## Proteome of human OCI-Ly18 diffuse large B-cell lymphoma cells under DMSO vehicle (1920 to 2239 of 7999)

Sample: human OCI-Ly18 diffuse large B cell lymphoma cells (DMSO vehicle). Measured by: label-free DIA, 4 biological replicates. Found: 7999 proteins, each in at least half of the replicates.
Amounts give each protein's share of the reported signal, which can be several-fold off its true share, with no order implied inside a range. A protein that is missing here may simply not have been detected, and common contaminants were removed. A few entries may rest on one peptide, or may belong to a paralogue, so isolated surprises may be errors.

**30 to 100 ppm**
Aladin (AAAS); Very long-chain specific acyl-CoA dehydrogenase, mitochondrial (ACADVL); Acylphosphatase-1 (ACYP1); ADP-dependent glucokinase (ADPGK); Glycogen debranching enzyme (AGL); Protein argonaute-3 (AGO3/AGO1); A-kinase anchor protein 17A (AKAP17A); Annexin A11 (ANXA11); AP-1 complex subunit gamma-like 2 (AP1G2); AP-1 complex subunit mu-1 (AP1M1); AP-3 complex subunit beta-1 (AP3B1); AP-3 complex subunit delta-1 (AP3D1); AP-3 complex subunit mu-1 (AP3M1/AP3M2); Amyloid beta precursor like protein 2 (APLP2); Apolipoprotein L4 (APOL4); RNA helicase aquarius (AQR); Rho GTPase-activating protein 45 (ARHGAP45); Atlastin-2 (ATL2); Atlastin-3 (ATL3); Copper transport protein ATOX1 (ATOX1); Endoplasmic reticulum transmembrane helix translocase (ATP13A1).
BRISC and BRCA1-A complex member 1 (BABAM1); Pre-mRNA-splicing factor SPF27 (BCAS2); 2-oxoisovalerate dehydrogenase subunit alpha, mitochondrial (BCKDHA); Apoptosis regulator Bcl-2 (BCL2); B-cell CLL/lymphoma 7 protein family member B (BCL7B/BCL7A); TATA-binding protein-associated factor 172 (BTAF1); Uncharacterized protein C11orf98 (C11orf98); Ashwin (C2orf49); Complement C4-A (C4A/C4B); Caspase activity and apoptosis inhibitor 1 (CAAP1); Caspase recruitment domain-containing protein 19 (CARD19); Caspase-2 (CASP2); Carbonyl reductase [NADPH] 3 (CBR3); Coiled-coil domain-containing protein 25 (CCDC25); Leukocyte surface antigen CD53 (CD53); Sororin (CDCA5); Borealin (CDCA8); Cyclin-dependent kinase 2 (CDK2); Cyclin-dependent kinase 9 (CDK9); Centromere protein F (CENPF); Centrosomal protein of 170 kDa (CEP170).
Cilia- and flagella-associated protein 298 (CFAP298); Cytoskeleton-associated protein 4 (CKAP4); Clathrin interactor 1 (CLINT1); ATP-dependent Clp protease proteolytic subunit, mitochondrial (CLPP); Claspin (CLSPN); COX assembly mitochondrial protein homolog (CMC1); Coatomer subunit zeta-1 (COPZ1); Coronin-7 (CORO7); Beta/gamma crystallin domain-containing protein 1 (CRYBG1); Cleavage stimulation factor subunit 2 (CSTF2); Cullin-2 (CUL2); Homeobox protein cut-like 1 (CUX1); Aspartate--tRNA ligase, mitochondrial (DARS2); Death domain-associated protein 6 (DAXX); DDB1- and CUL4-associated factor 7 (DCAF7); m7GpppX diphosphatase (DCPS); Aromatic-L-amino-acid decarboxylase (DDC); DDRGK domain-containing protein 1 (DDRGK1); Probable ATP-dependent RNA helicase DDX20 (DDX20); Deoxyribose-phosphate aldolase (DERA); DNA fragmentation factor subunit alpha (DFFA).
Pre-mRNA-splicing factor ATP-dependent RNA helicase DHX16 (DHX16); ATP-dependent RNA helicase DHX8 (DHX8/DHX15/DHX16); Developmentally-regulated GTP-binding protein 2 (DRG2); Destrin (DSTN); tRNA-dihydrouridine(47) synthase [NAD(P)(+)]-like (DUS3L); Ethylmalonyl-CoA decarboxylase (ECHDC1); Enhancer of mRNA-decapping protein 3 (EDC3); EF-hand domain-containing protein D2 (EFHD2); Histone-lysine N-methyltransferase EHMT1 (EHMT1); Interferon-induced, double-stranded RNA-activated protein kinase (EIF2AK2); Translation initiation factor eIF2B subunit gamma (EIF2B3); Translation initiation factor eIF2B subunit epsilon (EIF2B5); Elongator complex protein 1 (ELP1); Elongator complex protein 3 (ELP3); Erlin-2 (ERLIN2/ERLIN1); Exosome complex component 10 (EXOSC10); Exosome complex component MTR3 (EXOSC6); Exosome complex component RRP42 (EXOSC7); Acyl-CoA 6-desaturase (FADS2); Fas apoptotic inhibitory molecule 1 (FAIM); Constitutive coactivator of PPAR-gamma-like protein 1 (FAM120A).
Protein FAM162A (FAM162A); Protein FAM3C (FAM3C); Fanconi anemia group I protein (FANCI); FAST kinase domain-containing protein 2, mitochondrial (FASTKD2); F-box/WD repeat-containing protein 11 (FBXW11/BTRC); Four and a half LIM domains protein 1 (FHL1); Pre-mRNA 3'-end-processing factor FIP1 (FIP1L1); Peptidyl-prolyl cis-trans isomerase FKBP11 (FKBP11); FK506-binding protein 15 (FKBP15); Forkhead box protein K1 (FOXK1/FOXK2); Ferritin heavy chain (FTH1); Growth arrest-specific protein 7 (GAS7); Germinal center-associated signaling and motility protein (GCSAM); Gem-associated protein 5 (GEMIN5); Golgi apparatus protein 1 (GLG1); GMP reductase 2 (GMPR2); GPALPP motifs-containing protein 1 (GPALPP1); Glycerol-3-phosphate dehydrogenase, mitochondrial (GPD2); Glutamate-rich WD repeat-containing protein 1 (GRWD1); Gasdermin-E (GSDME); General transcription factor IIE subunit 1 (GTF2E1).
Translation factor GUF1, mitochondrial (GUF1); Very-long-chain (3R)-3-hydroxyacyl-CoA dehydratase 3 (HACD3); HBS1-like protein (HBS1L); Huntingtin-interacting protein 1-related protein (HIP1R); Signal peptide peptidase (HM13); Hsp70-binding protein 1 (HSPBP1); 17S U2 SnRNP complex component HTATSF1 (HTATSF1); Intercellular adhesion molecule 2 (ICAM2); Immunoglobulin superfamily member 8 (IGSF8); U3 small nucleolar ribonucleoprotein protein IMP4 (IMP4); Inhibitor of growth protein 5 (ING5); Integrator complex subunit 8 (INTS8); Iron-responsive element-binding protein 2 (IREB2); Interferon regulatory factor 3 (IRF3); Interferon regulatory factor 8 (IRF8); Isochorismatase domain-containing protein 1 (ISOC1); Jupiter microtubule associated homolog 2 (JPT2); Kelch-like ECH-associated protein 1 (KEAP1); Kinesin-like protein KIF21A (KIF21A); Chromosome-associated kinesin KIF4A (KIF4A/KIF4B); Kinesin-like protein KIFC1 (KIFC1).
KRR1 small subunit processome component homolog (KRR1); Ragulator complex protein LAMTOR4 (LAMTOR4); Lysosomal-associated transmembrane protein 5 (LAPTM5); La-related protein 7 (LARP7); Ribosomal biogenesis protein LAS1L (LAS1L); LIM domain-containing protein 2 (LIMD2); LIM and cysteine-rich domains protein 1 (LMCD1); Leucyl-cystinyl aminopeptidase (LNPEP); Leupaxin (LPXN); Leucine-rich repeat serine/threonine-protein kinase 1 (LRRK1); E3 ubiquitin-protein ligase LRSAM1 (LRSAM1); U6 snRNA-associated Sm-like protein LSm2 (LSM2); U6 snRNA-associated Sm-like protein LSm7 (LSM7); Complex III assembly factor LYRM7 (LYRM7); Dolichyl-diphosphooligosaccharide--protein glycosyltransferase subunit MAGT1 (MAGT1); Lysosomal alpha-mannosidase (MAN2B1); Microtubule-associated protein 1B (MAP1B); Mitogen-activated protein kinase 3 (MAPK3/MAPK1/MAPK4/…); Methyl-CpG-binding domain protein 1 (MBD1); Mediator of RNA polymerase II transcription subunit 26 (MED26); Myocyte-specific enhancer factor 2D (MEF2D/MEF2A/MEF2C).
rRNA N(6)-adenosine-methyltransferase METTL5 (METTL5); MAX gene-associated protein (MGA); Malectin (MLEC); MMS19 nucleotide excision repair protein homolog (MMS19); Myelin protein zero-like protein 1 (MPZL1); Large ribosomal subunit protein bL20m (MRPL20); Large ribosomal subunit protein uL22m (MRPL22); Large ribosomal subunit protein bL27m (MRPL27); Large ribosomal subunit protein uL3m (MRPL3); Large ribosomal subunit protein mL38 (MRPL38); Large ribosomal subunit protein mL39 (MRPL39); Large ribosomal subunit protein mL43 (MRPL43); Large ribosomal subunit protein mL51 (MRPL51); Small ribosomal subunit protein bS16m (MRPS16); Large ribosomal subunit protein mL66 (MRPS18A); Small ribosomal subunit protein mS27 (MRPS27); Small ribosomal subunit protein mS35 (MRPS35); Small ribosomal subunit protein bS6m (MRPS6); Cytochrome c oxidase subunit 3 (MT-CO3); H/ACA ribonucleoprotein complex non-core subunit NAF1 (NAF1); Alpha-soluble NSF attachment protein (NAPA).
Nibrin (NBN); Condensin-2 complex subunit G2 (NCAPG2); BOS complex subunit NCLN (NCLN); NADH dehydrogenase [ubiquinone] 1 alpha subcomplex assembly factor 2 (NDUFAF2); NADH dehydrogenase [ubiquinone] 1 beta subcomplex subunit 5, mitochondrial (NDUFB5); NADH dehydrogenase [ubiquinone] iron-sulfur protein 5 (NDUFS5); E3 ubiquitin-protein ligase NEDD4-like (NEDD4L); Negative elongation factor B (NELFB); Nuclear transcription factor Y subunit gamma (NFYC); Nitric oxide-associated protein 1 (NOA1); U3 small nucleolar RNA-associated protein NOL7 (NOL7); Ribosome biogenesis protein NOP53 (NOP53); Nuclear protein localization protein 4 homolog (NPLOC4); Cancer-related nucleoside-triphosphatase (NTPCR); Nuclear pore complex protein Nup133 (NUP133); Nuclear pore complex protein Nup153 (NUP153); Nuclear pore complex protein Nup160 (NUP160); Nucleoporin p58/p45 (NUP58); Nuclear pore complex protein Nup85 (NUP85); Nuclear pore complex protein Nup88 (NUP88); UDP-N-acetylglucosamine--peptide N-acetylglucosaminyltransferase 110 kDa subunit (OGT).
Dynamin-like GTPase OPA1, mitochondrial (OPA1); tRNA N6-adenosine threonylcarbamoyltransferase (OSGEP); Osteoclast-stimulating factor 1 (OSTF1); Deubiquitinase OTUD6B (OTUD6B); Protein kinase C and casein kinase substrate in neurons protein 2 (PACSIN2); RNA polymerase II-associated factor 1 homolog (PAF1); Platelet-activating factor acetylhydrolase IB subunit alpha2 (PAFAH1B2); Bifunctional 3'-phosphoadenosine 5'-phosphosulfate synthase 1 (PAPSS1); Protein polybromo-1 (PBRM1); PCI domain-containing protein 2 (PCID2); Pericentriolar material 1 protein (PCM1); Phosducin-like protein 3 (PDCL3); Pyruvate dehydrogenase phosphatase regulatory subunit, mitochondrial (PDPR); Chronophin (PDXP); Peroxisomal membrane protein 11B (PEX11B); Membrane-associated progesterone receptor component 1 (PGRMC1); PH-interacting protein (PHIP); Phosphorylase b kinase regulatory subunit beta (PHKB); PHD and RING finger domain-containing protein 1 (PHRF1/SCAF1); 1-phosphatidylinositol 4,5-bisphosphate phosphodiesterase gamma-1 (PLCG1); Pleckstrin homology domain-containing family A member 2 (PLEKHA2).
Pogo transposable element with ZNF domain (POGZ); Polymerase delta-interacting protein 2 (POLDIP2); DNA-directed RNA polymerase I subunit RPA2 (POLR1B); DNA-directed RNA polymerase, mitochondrial (POLRMT); NADPH--cytochrome P450 reductase (POR); Suppressor of SWI4 1 homolog (PPAN); Serine/threonine-protein phosphatase 1 regulatory subunit 10 (PPP1R10); Protein phosphatase 3 catalytic subunit alpha (PPP3CA); Serine/threonine-protein phosphatase 6 regulatory subunit 1 (PPP6R1); Palmitoyl-protein thioesterase 1 (PPT1); Peroxiredoxin-5, mitochondrial (PRDX5); cAMP-dependent protein kinase type II-alpha regulatory subunit (PRKAR2A); Protein kinase C beta type (PRKCB); Protein PRRC1 (PRRC1); Periodic tryptophan protein 1 homolog (PWP1); Ras-related protein Rab-18 (RAB18); Ras-related protein Rab-2A (RAB2A); Rab3 GTPase-activating protein non-catalytic subunit (RAB3GAP2); RalA-binding protein 1 (RALBP1); Ral GTPase-activating protein subunit alpha-2 (RALGAPA2/RPL26/RPL26L1); RNA-binding protein 10 (RBM10).
RNA-binding protein 12B (RBM12B); RNA-binding protein 28 (RBM28); RCC1-like G exchanging factor-like protein (RCC1L); Retinol dehydrogenase 13 (RDH13); Replication factor C subunit 5 (RFC5); GTP-binding protein Rheb (RHEB); Telomere-associated protein RIF1 (RIF1); E3 ubiquitin-protein ligase RING1 (RING1); U3 small nucleolar RNA-interacting protein 2 (RRP9); RNA 3'-terminal phosphate cyclase (RTCA); Small COPII coat GTPase SAR1B (SAR1B); U4/U6.U5 tri-snRNP-associated protein 1 (SART1); SAM and SH3 domain-containing protein 3 (SASH3); Secretory carrier-associated membrane protein 2 (SCAMP2); Secretory carrier-associated membrane protein 3 (SCAMP3); Stearoyl-CoA desaturase (SCD); Signal peptidase complex catalytic subunit SEC11C (SEC11C); Protein transport protein Sec16A (SEC16A); Protein transport protein Sec24C (SEC24C); Nucleoporin SEH1 (SEH1L); Semaphorin-4D (SEMA4D).
Serine incorporator 5 (SERINC5); Paired amphipathic helix protein Sin3a (SIN3A); Superkiller complex protein 8 (SKIC8); Mitochondrial thiamine pyrophosphate carrier (SLC25A19); ADP/ATP translocase 3 (SLC25A6/SLC25A4); Sodium-coupled neutral amino acid symporter 2 (SLC38A2); High affinity cationic amino acid transporter 1 (SLC7A1); Sphingomyelin phosphodiesterase 4 (SMPD4); Sorting nexin-1 (SNX1); Sorting nexin-27 (SNX27); Spastin (SPAST); SPRY domain-containing protein 4 (SPRYD4); Sequestosome-1 (SQSTM1); SRSF protein kinase 1 (SRPK1/SRPK2); Signal recognition particle receptor subunit beta (SRPRB); STAM-binding protein (STAMBP); Signal transducer and activator of transcription 1-alpha/beta (STAT1); STE20/SPS1-related proline-alanine-rich protein kinase (STK39); Surfeit locus protein 4 (SURF4); Synapse-associated protein 1 (SYAP1); TGF-beta-activated kinase 1 and MAP3K7-binding protein 1 (TAB1).
TBC1 domain family member 5 (TBC1D5); Ribosome quality control complex subunit TCF25 (TCF25); Transcription factor 4 (TCF4); Tuftelin-interacting protein 11 (TFIP11); Probable tRNA(His) guanylyltransferase (THG1L); Tight junction protein 2 (TJP2); Translation machinery-associated protein 16 (TMA16); Porimin (TMEM123); Tropomodulin-2 (TMOD2); Tropomodulin-3 (TMOD3); Thioredoxin-related transmembrane protein 2 (TMX2); Protein disulfide-isomerase TMX3 (TMX3); Trafficking protein particle complex subunit 3 (TRAPPC3); E3 ubiquitin-protein ligase TRIM33 (TRIM33); tRNA (adenine(58)-N(1))-methyltransferase catalytic subunit TRMT61A (TRMT61A); Elongation factor Ts, mitochondrial (TSFM); Tetraspanin-3 (TSPAN3); Tubulin alpha-1A chain (TUBA1A); Non-receptor tyrosine-protein kinase TYK2 (TYK2); Ubiquitin-like domain-containing CTD phosphatase 1 (UBLCP1); Upstream-binding protein 1 (UBP1).
E3 ubiquitin-protein ligase UBR5 (UBR5); Ubiquitin carboxyl-terminal hydrolase isozyme L3 (UCHL3); Ubiquitin recognition factor in ER-associated degradation protein 1 (UFD1); E3 UFM1-protein ligase 1 (UFL1); Ubiquitin-fold modifier 1 (UFM1); UDP-glucose:glycoprotein glucosyltransferase 1 (UGGT1); Unhealthy ribosome biogenesis protein 2 homolog (URB2); Ubiquitin carboxyl-terminal hydrolase 10 (USP10); Ubiquitin carboxyl-terminal hydrolase 11 (USP11); U3 small nucleolar RNA-associated protein 15 homolog (UTP15); Something about silencing protein 10 (UTP3); Synaptic vesicle membrane protein VAT-1 homolog-like (VAT1L); Pre-B lymphocyte protein 3 (VPREB3); Vacuolar protein sorting-associated protein 18 homolog (VPS18); WW domain-binding protein 2 (WBP2); WD repeat- and FYVE domain-containing protein 4 (WDFY4); WD repeat and HMG-box DNA-binding protein 1 (WDHD1); pre-mRNA 3' end processing protein WDR33 (WDR33); Methylosome protein WDR77 (WDR77); Serine/threonine-protein kinase WNK1 (WNK1/WNK2); Tyrosine--tRNA ligase, mitochondrial (YARS2).
YTH domain-containing family protein 1 (YTHDF1/YTHDF3); Zinc finger CCCH domain-containing protein 11A (ZC3H11A); Zinc finger RNA-binding protein (ZFR); DBIRD complex subunit ZNF326 (ZNF326); Zinc finger Ran-binding domain-containing protein 2 (ZRANB2).